**Plasmodium falciparum DNA primase large subunit (PF3D7_0910900)**

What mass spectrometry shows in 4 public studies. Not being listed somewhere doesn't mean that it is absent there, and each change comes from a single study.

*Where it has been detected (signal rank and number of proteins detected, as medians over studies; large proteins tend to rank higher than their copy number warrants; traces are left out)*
- stage V gametocytes	#380 of 2300 (1 study)
- cultured cells	#1500 of 3800 (2 studies, 1200 to 1800)
- gametocytes	#2100 of 4300 (1 study)
- asexual blood stage (Plasmodium falciparum with Homo sapiens)	#2700 of 5900 (1 study)

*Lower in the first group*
- GID1 knockout vs wild type [Plasmodium falciparum parasites in cultured human red blood cells, whole cell lysate]: 1.8x (n=5)
- GID2 knockout vs wild type [Plasmodium falciparum parasites in cultured human red blood cells, whole cell lysate]: 2.4x (n=5)
- DPL deletion vs wild type, day 6 [Plasmodium falciparum IGP2 gametocytes in cultured human red blood cells]: 1.8x (n=4)
- DPL deletion vs wild type, day 9 [Plasmodium falciparum IGP2 gametocytes in cultured human red blood cells]: 1.6x (n=4)
- DPL deletion vs wild type, day 12 [Plasmodium falciparum IGP2 gametocytes in cultured human red blood cells]: 3.2x (n=4)